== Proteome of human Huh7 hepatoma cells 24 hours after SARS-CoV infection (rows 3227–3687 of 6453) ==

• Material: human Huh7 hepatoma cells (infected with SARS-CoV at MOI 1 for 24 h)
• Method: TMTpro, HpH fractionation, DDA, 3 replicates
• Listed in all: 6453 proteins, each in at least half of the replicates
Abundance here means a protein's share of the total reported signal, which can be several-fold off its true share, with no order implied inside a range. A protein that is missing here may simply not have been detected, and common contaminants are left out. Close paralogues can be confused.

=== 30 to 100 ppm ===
AAGAB; ABCD1; ABHD3; ABI1; ABT1; ACADS; ACAP2; ACTC1.
ADGRL2; ADH6; ADO; AGFG2; AGPAT3; AIDA; ALAS1; ANK3.
ANKMY2; ANKRD28; ANKRD52; ANKS1A; ANXA13; APOO; APPL2; ARFGEF1.
ARFIP2; ARHGEF10L; ARHGEF16; ARID4A; ARIH2; ARL5B; ARL6IP5; ARL8A.
ARMC1; ARMC8; ASAP2; ASCC1; ASCC2; ASF1A; ASPSCR1; ATM.
ATP11A; ATP11B; ATP2B4; B3GALT6; B4GALT4; B4GALT7; B4GAT1; BCAR1.
BCL2L1; BEND3; BET1; BET1L; BIRC6; BOLA3; BPTF; BRAT1.
BRD2; BRI3BP; BTRC; BUB1B; BUD23; C2; C2CD5; C2orf72.
CAMK1; CAMK2G; CAPN5; CAPNS1; CARS2; CCDC22; CCDC93; CCPG1.
CD2BP2; CD59; CDC123; CDC42EP4; CDCA3; CDK12; CDK13; CDK7.
CDS2; CECR2; CFAP298; CFDP1; CFH; CHCHD6; CHMP2B; CHTOP.
CIAO1; CIB1; CIRBP; CIT; CLCN7; CLN3; CLN5; CNOT10.
COCH; COPS7B; COQ6; COQ8A; COX15; COX20; COX7A2L; CSNK1G3.
CST3; CTCF; CTSS; CWC27; CXXC1; DAB2; DAGLB; DAPK3.
DCAF7; DCAF8; DCK; DCTPP1; DCUN1D4; DDX51; DDX59; DENND10.
DHRS7B; DIS3L2; DNAAF10; DNAJC21; DTD1; DUSP12; DYNC1LI2; DYNLRB1.
DYNLT1; EAF1; ECT2; EFHD2; EHMT2; EPS15; ERAL1; ERCC2.
ETHE1; ETNK1; EXOSC1; F8A1; FAM169A; FAM210A; FAM91A1; FAM98A.
FARS2; FASTKD2; FBLIM1; FECH; FKBP1A; FLVCR1; FNBP4; FNTA.
FRYL; FSAF1; FXR2; GABARAP; GALK2; GATB; GDF15; GEMIN6.
GET4; GHITM; GJB1; GLUD2; GM2A; GMFB; GOLGA7; GPAT3.
GPR107; GPR89A; GSTA2; GSTCD; GTF2E1; GTF2H4; GTPBP1; GTPBP10.
GTSF1; H2AX; HDAC6; HERC2; HIF1AN; HIGD1A; HMGCR; HOMER3.
HS1BP3; HUS1; IBA57; IGBP1; IL6ST; INPP1; INTS10; INTS11.
IPO11; IRF3; ISCA1; ITM2B; ITPKA; ITPR2; ITSN1; JPT1.
KAT7; KIF20A; KIF5A; KIFC1; KPNA6; LANCL2; LAS1L; LDLR.
LGALS2; LHPP; LIMS1; LPGAT1; LRWD1; LTN1; LYN; M from Severe acute respiratory syndrome coronavirus.
M6PR; MAEA; MAP3K7; MARK2; MBNL1; MDK; MED17; MED20.
MED23; MED4; MEN1; MEPCE; METTL15; METTL17; MGAT4A; MGAT4B.
MIOS; MKRN2; MLYCD; MOB1B; MPP2; MRI1; MRM3; MRPL21.
MRPL4; MRPL41; MRPL43; MRPL50; MRPL57; MRPL58; MRPS12; MRPS18B.
MRPS30; MTF2; MTFP1; MTPN; MTRR; MTX3; NCAPG2; NCBP2.
NCBP3; NCK1; NDUFAF3; NDUFB11; NDUFB9; NDUFS4; NDUFS5; NECAP2.
NGLY1; NMNAT1; NOP53; NOP9; NSD2; NSMCE2; NSRP1; NSUN4.
NUDT12; NUDT16; NUDT16L1; NUDT4; OCRL; ORC4; OSBPL3; OSGEP.
PAFAH1B2; PALLD; PALM; PALS1; PARP14; PARS2; PAXIP1; PCF11.
PDCL3; PDPK1; PDSS2; PEF1; PEX16; PEX3; PFDN5; PIN4.
PINX1; PKP4; PML; PNPLA6; POLA1; POLE3; POLR2G; POU2F1.
PPIE; PPIL3; PPM1B; PPM1H; PPOX; PPP1R14A; PPP2R5D; PPP4C.
PRCC; PRIM2; PRKACA; PRKCI; PRSS3; PSME3IP1; PSMF1; PSMG2.
PTBP3; PTGR2; PURA; PUS10; PWP1; QPCTL; RAB11FIP5; RAB22A.
RAB24; RAB27A; RAB33B; RAB34; RAB3A; RAB4A; RABGGTA; RAF1.
RALGAPB; RAMAC; RAP1A; RBM15B; RBM33; RBM45; RBM5; RECQL5.
RELCH; REPS1; RFT1; RHPN2; RIPK1; RIPOR1; RMND1; RNF2.
RNPS1; RPAP1; RPP30; RPRD1A; RPS6KA1; RPUSD2; RRAS2; RTCA.
RTKN; RUFY1; RWDD1; SCPEP1; SDE2; SELENOF; SENP3; SERPINF1.
SETD1A; SETD7; SFXN3; SH2D4A; SH3PXD2B; SIGMAR1; SIPA1L3; SLBP.
SLC1A4; SLC25A4; SLC25A40; SLC25A46; SLC26A6; SLC27A4; SLC38A3; SLC39A7.
SLU7; SMAP2; SMG8; SMIM12; SNF8; SORT1; SOX9; SPIN1.
SPINT1; SRPK2; STEAP1; STX8; SUMO3; SYF2; SYNE3; SYNGR2.
SYNPO; SYNRG; TAB1; TAF5; TBC1D13; TBC1D4; TCF20; TCF25.
TDP2; TFCP2; TFE3; TIMM13; TMBIM6; TMED1; TMED3; TMEM192.
TMEM59; TMUB1; TOE1; TOMM20; TRIOBP; TRIP6; TRMT112; TRMT2A.
TRMT61A; TSPAN6; TTC17; TTC27; TUBGCP3; TXNDC9; TXNL4A; TYMS.
TYW1; UBA3; UBAP2; UBLCP1; UBQLN1; UFSP2; UQCR10; USE1.
USP36; VPS36; VPS41; VPS52; VPS72; VRK2; VTI1B; WASH2P.
WBP2; WDR37; WDR48; WDR81; XRCC4; YEATS2; YIPF3; YIPF5.
YTHDF1; ZFYVE16; ZGPAT; ZNF598; ZNF687.